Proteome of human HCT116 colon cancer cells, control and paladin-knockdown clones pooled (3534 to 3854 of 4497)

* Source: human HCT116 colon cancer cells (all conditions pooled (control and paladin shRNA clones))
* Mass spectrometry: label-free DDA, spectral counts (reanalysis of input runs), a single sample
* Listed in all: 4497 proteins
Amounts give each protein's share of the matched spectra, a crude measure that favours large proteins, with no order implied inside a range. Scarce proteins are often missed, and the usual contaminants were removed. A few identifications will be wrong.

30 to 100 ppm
gene	description
AARS2	Alanine--tRNA ligase, mitochondrial
ABLIM1	Actin-binding LIM protein 1
ADAM9	Disintegrin and metalloproteinase domain-containing protein 9
ADISSP	Adipose-secreted signaling protein
ALG2	Alpha-1,3/1,6-mannosyltransferase ALG2
ARG2	Arginase-2, mitochondrial
ARPP19	cAMP-regulated phosphoprotein 19
AURKA	Aurora kinase A
BCS1L	Mitochondrial chaperone BCS1
C1D	Nuclear nucleic acid-binding protein C1D
CCDC134	Coiled-coil domain-containing protein 134
CCNY	Cyclin-Y
CDC42SE2	CDC42 small effector protein 2
CDYL	Chromodomain Y-like protein
CENPF	Centromere protein F
CHEK1	Serine/threonine-protein kinase Chk1
CHM	Rab proteins geranylgeranyltransferase component A 1
CIBAR1	CBY1-interacting BAR domain-containing protein 1
COQ5	2-methoxy-6-polyprenyl-1,4-benzoquinol methylase, mitochondrial
CPS1	Carbamoyl-phosphate synthase [ammonia], mitochondrial
DBT	Lipoamide acyltransferase component of branched-chain alpha-keto acid dehydrogenase complex, mitochondrial
DERL2	Derlin-2
DPM3	Dolichol-phosphate mannosyltransferase subunit 3
EGLN1	Egl nine homolog 1
ELOVL1	Very long chain fatty acid elongase 1
EMC7	Endoplasmic reticulum membrane protein complex subunit 7
FAHD1	Oxaloacetate tautomerase FAHD1, mitochondrial
FAR1	Fatty acyl-CoA reductase 1
FUCA2	Plasma alpha-L-fucosidase
GDF15	Growth/differentiation factor 15
GPAT3	Glycerol-3-phosphate acyltransferase 3
GPX8	Probable glutathione peroxidase 8
GTF2H2	General transcription factor IIH subunit 2
GUSB	Beta-glucuronidase
H6PD	GDH/6PGL endoplasmic bifunctional protein
HEBP1	Heme-binding protein 1
HIP1	Huntingtin-interacting protein 1
IFI30	Gamma-interferon-inducible lysosomal thiol reductase
IRF3	Interferon regulatory factor 3
LMAN2L	VIP36-like protein
MRPS18A	Large ribosomal subunit protein mL66
MVB12A	Multivesicular body subunit 12A
MYO5C	Unconventional myosin-Vc
NAV1	Neuron navigator 1
NCKIPSD	NCK-interacting protein with SH3 domain
NDUFA3	NADH dehydrogenase [ubiquinone] 1 alpha subcomplex subunit 3
NDUFA7	NADH dehydrogenase [ubiquinone] 1 alpha subcomplex subunit 7
NDUFB3	NADH dehydrogenase [ubiquinone] 1 beta subcomplex subunit 3
OPLAH	5-oxoprolinase
ORC4	Origin recognition complex subunit 4
PHLDA2	Pleckstrin homology-like domain family A member 2
PISD	Phosphatidylserine decarboxylase proenzyme, mitochondrial
PLBD2	Putative phospholipase B-like 2
POLR3A	DNA-directed RNA polymerase III subunit RPC1
PPIP5K2	Inositol hexakisphosphate and diphosphoinositol-pentakisphosphate kinase 2
PTGR2	Prostaglandin reductase 2
RAB23	Ras-related protein Rab-23
RAD50	DNA repair protein RAD50
RANBP6	Ran-binding protein 6
RBKS	Ribokinase
RINT1	RAD50-interacting protein 1
RMND5A	E3 ubiquitin-protein transferase RMND5A
SLC1A3	Excitatory amino acid transporter 1
SMARCC2	SWI/SNF complex subunit SMARCC2
SNAP29	Synaptosomal-associated protein 29
SP100	Nuclear autoantigen Sp-100
SPAG5	Sperm-associated antigen 5
SRBD1	S1 RNA-binding domain-containing protein 1
SRSF4	Serine/arginine-rich splicing factor 4
STK10	Serine/threonine-protein kinase 10
STK4	Serine/threonine-protein kinase 4
TLK2	Serine/threonine-protein kinase tousled-like 2
TMEM14C	Transmembrane protein 14C
TMEM201	Transmembrane protein 201
TRIOBP	TRIO and F-actin-binding protein
USP47	Ubiquitin carboxyl-terminal hydrolase 47
VPS37A	Vacuolar protein sorting-associated protein 37A
VTI1A	Vesicle transport through interaction with t-SNAREs homolog 1A
WDR73	Integrator complex assembly factor WDR73
WDR89	WD repeat-containing protein 89
YIPF3	Protein YIPF3
YJU2	Splicing factor YJU2
ZFYVE16	Zinc finger FYVE domain-containing protein 16
ZNF598	Zinc finger protein 598
ZNF629	Zinc finger protein 629
ZNF787	Zinc finger protein 787

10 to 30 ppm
gene	description
ABHD16A	Abhydrolase domain-containing protein 16A
ACAD8	Isobutyryl-CoA dehydrogenase, mitochondrial
ADA	Adenosine deaminase
ADGRE5	Adhesion G protein-coupled receptor E5
AFDN	Afadin
AGO1	Protein argonaute-1
AKAP1	A-kinase anchor protein 1, mitochondrial
ALDH5A1	Succinate-semialdehyde dehydrogenase, mitochondrial
AP2S1	AP-2 complex subunit sigma
APTX	Aprataxin
ARMC8	Armadillo repeat-containing protein 8
ATP6V1D	V-type proton ATPase subunit D
AUP1	Lipid droplet-regulating VLDL assembly factor AUP1
BABAM2	BRISC and BRCA1-A complex member 2
BCKDK	Branched-chain alpha-ketoacid dehydrogenase kinase
BET1	BET1 homolog
BICD2	Protein bicaudal D homolog 2
BIN3	Bridging integrator 3
BMI1	Polycomb complex protein BMI-1
C16orf58	UPF0420 protein C16orf58
C19orf25	UPF0449 protein C19orf25
C2CD5	C2 domain-containing protein 5
C3orf37	UPF0361 protein C3orf37
C5orf22	UPF0489 protein C5orf22
CALCOCO2	Calcium-binding and coiled-coil domain-containing protein 2
CARMIL1	F-actin-uncapping protein LRRC16A
CARMIL2	Capping protein, Arp2/3 and myosin-I linker protein 2
CCDC43	Coiled-coil domain-containing protein 43
CCNH	Cyclin-H
CDCA7L	Cell division cycle-associated 7-like protein
CDH1	Cadherin-1
CDK6	Cyclin-dependent kinase 6
CDKN2AIP	CDKN2A-interacting protein
CDKN2B	Cyclin-dependent kinase 4 inhibitor B
CEP78	Centrosomal protein of 78 kDa
CERS6	Ceramide synthase 6
CGGBP1	CGG triplet repeat-binding protein 1
CHD1L	Chromodomain-helicase-DNA-binding protein 1-like
CHD2	Chromodomain-helicase-DNA-binding protein 2
CHMP2A	Charged multivesicular body protein 2a
CHMP6	Charged multivesicular body protein 6
CLDN4	Claudin-4
CLN6	Ceroid-lipofuscinosis neuronal protein 6
CMAS	N-acylneuraminate cytidylyltransferase
CNOT2	CCR4-NOT transcription complex subunit 2
COA6	Cytochrome c oxidase assembly factor 6 homolog
COMMD2	COMM domain-containing protein 2
COPRS	Coordinator of PRMT5 and differentiation stimulator
COQ8A	Atypical kinase COQ8A, mitochondrial
CYB5A	Cytochrome b5
CYP20A1	Cytochrome P450 20A1
CYP2S1	Cytochrome P450 2S1
DCAKD	Dephospho-CoA kinase domain-containing protein
DCTN5	Dynactin subunit 5
DHRS2	Dehydrogenase/reductase SDR family member 2, mitochondrial
DICER1	Endoribonuclease Dicer
DOCK1	Dedicator of cytokinesis protein 1
DPCD	Protein DPCD
EHMT1	Histone-lysine N-methyltransferase EHMT1
ELMO3	Engulfment and cell motility protein 3
ENOSF1	Mitochondrial enolase superfamily member 1
EP300	Histone acetyltransferase p300
EPB41L1	Band 4.1-like protein 1
ERF	ETS domain-containing transcription factor ERF
ERGIC2	Endoplasmic reticulum-Golgi intermediate compartment protein 2
ERGIC3	Endoplasmic reticulum-Golgi intermediate compartment protein 3
ERRFI1	ERBB receptor feedback inhibitor 1
EXOC2	Exocyst complex component 2
EXOG	Nuclease EXOG, mitochondrial
F5H5P2	2-oxoisovalerate dehydrogenase subunit alpha
FAM118B	Protein FAM118B
FAM177A1	Protein FAM177A1
FBXO21	F-box only protein 21
FMR1	Fragile X messenger ribonucleoprotein 1
FOSL1	Fos-related antigen 1
FOXK1	Forkhead box protein K1
FOXK2	Forkhead box protein K2
FRG1	Protein FRG1
FSD1	Fibronectin type III and SPRY domain-containing protein 1
FYCO1	FYVE and coiled-coil domain-containing protein 1
GALM	Galactose mutarotase
GCFC2	Intron Large complex component GCFC2
GGA3	ADP-ribosylation factor-binding protein GGA3
GINS1	DNA replication complex GINS protein PSF1
GOSR1	Golgi SNAP receptor complex member 1
GOSR2	Golgi SNAP receptor complex member 2
GPATCH8	G patch domain-containing protein 8
GTF2H3	General transcription factor IIH subunit 3
HDHD2	Haloacid dehalogenase-like hydrolase domain-containing protein 2
HDHD3	Haloacid dehalogenase-like hydrolase domain-containing protein 3
HID1	Protein HID1
HIGD2A	HIG1 domain family member 2A, mitochondrial
HS1BP3	HCLS1-binding protein 3
HSD17B8	(3R)-3-hydroxyacyl-CoA dehydrogenase
IER3IP1	Immediate early response 3-interacting protein 1
IMP4	U3 small nucleolar ribonucleoprotein protein IMP4
IMPACT	Protein IMPACT
INPP1	Inositol polyphosphate 1-phosphatase
ISY1	Pre-mRNA-splicing factor ISY1 homolog
ITPK1	Inositol-tetrakisphosphate 1-kinase
ITSN1	Intersectin-1
KIF3B	Kinesin-like protein KIF3B
LLPH	Protein LLP homolog
LOC647859	Protein LOC647859
LRRC57	Leucine-rich repeat-containing protein 57
LYRM7	Complex III assembly factor LYRM7
MALSU1	Mitochondrial assembly of ribosomal large subunit protein 1
MAN1A1	Mannosyl-oligosaccharide 1,2-alpha-mannosidase IA
MAPKAPK3	MAP kinase-activated protein kinase 3
MARS2	Methionine--tRNA ligase, mitochondrial
MAZ	Myc-associated zinc finger protein
MED29	Mediator of RNA polymerase II transcription subunit 29
MEPCE	7SK snRNA methylphosphate capping enzyme
MLST8	Target of rapamycin complex subunit LST8
MMGT1	ER membrane protein complex subunit 5
MON2	Protein MON2 homolog
MORF4L2	Mortality factor 4 like 2
MPV17L2	Mpv17-like protein 2
MRM1	rRNA methyltransferase 1, mitochondrial
MRPL54	Large ribosomal subunit protein mL54
MT-ATP6	ATP synthase F(0) complex subunit a
MTX3	Metaxin-3
MYO1E	Unconventional myosin-Ie
MZT2B	Mitotic-spindle organizing protein 2B
NAA30	N-alpha-acetyltransferase 30
NAA35	N-alpha-acetyltransferase 35, NatC auxiliary subunit
NAF1	H/ACA ribonucleoprotein complex non-core subunit NAF1
NCAPG2	Condensin-2 complex subunit G2
NCK1	SH2/SH3 adapter protein NCK1
NECAP2	Adaptin ear-binding coat-associated protein 2
NFYC	Nuclear transcription factor Y subunit gamma
NMRAL1	NmrA-like family domain-containing protein 1
NOM1	Nucleolar MIF4G domain-containing protein 1
NOTCH2	Neurogenic locus notch homolog protein 2
NUMB	Protein numb homolog
NUSAP1	Nucleolar and spindle-associated protein 1
NVL	Nuclear valosin-containing protein-like
ODC1	Ornithine decarboxylase
PAAF1	Proteasomal ATPase-associated factor 1
PAK1	Serine/threonine-protein kinase PAK 1
PANK4	Pantothenate kinase 4
PARS2	Probable proline--tRNA ligase, mitochondrial
PAXX	Protein PAXX
PDPR	Pyruvate dehydrogenase phosphatase regulatory subunit, mitochondrial
PIAS2	E3 SUMO-protein ligase PIAS2
PLA2G4A	Cytosolic phospholipase A2
PLAUR	Urokinase plasminogen activator surface receptor
PML	Protein PML
POP4	Ribonuclease P protein subunit p29
POU2F1	POU domain, class 2, transcription factor 1
PPIC	Peptidyl-prolyl cis-trans isomerase C
PRKAR2B	cAMP-dependent protein kinase type II-beta regulatory subunit
PRPF38B	Pre-mRNA-splicing factor 38B
PRRC2B	Protein PRRC2B
PTOV1	Prostate tumor-overexpressed gene 1 protein
PTRHD1	Putative peptidyl-tRNA hydrolase PTRHD1
QRSL1	Glutamyl-tRNA(Gln) amidotransferase subunit A, mitochondrial
QSER1	Glutamine and serine-rich protein 1
RAB3A	Ras-related protein Rab-3A
RAB5B	Ras-related protein Rab-5B
RABGEF1	Rab5 GDP/GTP exchange factor
RABL2B	Rab-like protein 2B
RBX1	E3 ubiquitin-protein ligase RBX1
RETREG3	Reticulophagy regulator 3
RFK	Riboflavin kinase
RICTOR	Rapamycin-insensitive companion of mTOR
RNASEH2B	Ribonuclease H2 subunit B
RPP25L	Ribonuclease P protein subunit p25-like protein
RPS27L	Ribosomal protein eS27-like
RRAGC	Ras-related GTP-binding protein C
RRN3	RNA polymerase I-specific transcription initiation factor RRN3
RRP8	Ribosomal RNA-processing protein 8
RSBN1L	Lysine-specific demethylase RSBN1L
SAMD4B	Protein Smaug homolog 2
SASS6	Spindle assembly abnormal protein 6 homolog
SCML2	Sex comb on midleg-like protein 2
SDCBP	Syndecan binding protein (Syntenin), isoform CRA_a
SDF2	Stromal cell-derived factor 2
SDHC	Succinate dehydrogenase cytochrome b560 subunit, mitochondrial
SEC61B	Protein transport protein Sec61 subunit beta
SERPINB8	Serpin B8
SETD1A	Histone-lysine N-methyltransferase SETD1A
SGF29	SAGA-associated factor 29
SIL1	Nucleotide exchange factor SIL1
SLC33A1	Acetyl-coenzyme A transporter 1
SLC35B2	Adenosine 3'-phospho 5'-phosphosulfate transporter 1
SLC39A7	Zinc transporter SLC39A7
SLC4A7	Sodium bicarbonate cotransporter 3
SLC7A1	High affinity cationic amino acid transporter 1
SMAD2	Mothers against decapentaplegic homolog 2
SMPDL3B	Acid sphingomyelinase-like phosphodiesterase 3b
SNRNP27	U4/U6.U5 small nuclear ribonucleoprotein 27 kDa protein
SORBS3	Vinexin
SPRYD4	SPRY domain-containing protein 4
STEEP1	STING ER exit protein
STIM1	Stromal interaction molecule 1
STK38L	Serine/threonine-protein kinase 38-like
SUOX	Sulfite oxidase, mitochondrial
SURF1	Surfeit locus protein 1
TACC1	Transforming acidic coiled-coil-containing protein 1
TAF5	Transcription initiation factor TFIID subunit 5
TAF6L	TAF6-like RNA polymerase II p300/CBP-associated factor-associated factor 65 kDa subunit 6L
TAP1	Antigen peptide transporter 1
TASOR	Protein TASOR
TBC1D23	TBC1 domain family member 23
TEAD4	Transcriptional enhancer factor TEF-3
TIMM17B	Mitochondrial import inner membrane translocase subunit Tim17-B
TMEM126A	Transmembrane protein 126A
TMF1	TATA element modulatory factor
TMT1B	Thiol S-methyltransferase TMT1B
TMX3	Protein disulfide-isomerase TMX3
TNRC6B	Trinucleotide repeat-containing gene 6B protein
TOE1	Target of EGR1 protein 1
TRIM32	E3 ubiquitin-protein ligase TRIM32
TSC22D1	TSC22 domain family protein 1
TSPAN6	Tetraspanin-6
TSPO	Translocator protein
TSPYL1	Testis-specific Y-encoded-like protein 1
TTK	Dual specificity protein kinase TTK
UBE2V2	Ubiquitin-conjugating enzyme E2 variant 2
UBL4A	Ubiquitin-like protein 4A
UBR2	E3 ubiquitin-protein ligase UBR2
USP16	Ubiquitin carboxyl-terminal hydrolase 16
WRAP73	WD repeat-containing protein WRAP73
YAP1	Transcriptional coactivator YAP1
ZBTB7A	Zinc finger and BTB domain-containing protein 7A
ZC3H4	Zinc finger CCCH domain-containing protein 4
ZCCHC3	Zinc finger CCHC domain-containing protein 3
ZFPL1	Zinc finger protein-like 1
ZGPAT	Zinc finger CCCH-type with G patch domain-containing protein
ZNF146	Zinc finger protein OZF
ZNF24	Zinc finger protein 24
ZNF428	Zinc finger protein 428
ZNHIT6	Box C/D snoRNA protein 1
ZWINT	Outer kinetochore KNL1 complex subunit ZWINT